== SELENOF – Sep15_SelM domain-containing protein, Gallus gallus ==

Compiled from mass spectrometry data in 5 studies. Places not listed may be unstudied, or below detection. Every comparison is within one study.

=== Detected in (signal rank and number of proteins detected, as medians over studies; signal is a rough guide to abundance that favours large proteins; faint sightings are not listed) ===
* midbrain [rank 1700 of 5800 (1 study)]
* liver [rank 1800 of 5300 (1 study)]
* chondrogenic micromass culture [rank 2900 of 5900 (1 study)]
* brain [rank 3300 of 6300 (1 study)]

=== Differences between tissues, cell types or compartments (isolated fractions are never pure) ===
* migrasomes (collagen) vs cell body, in Gallus gallus embryo cells: 4.5× higher (n=3)
* migrasomes (trypsin) vs cell body, in Gallus gallus embryo cells: 4× higher (n=2)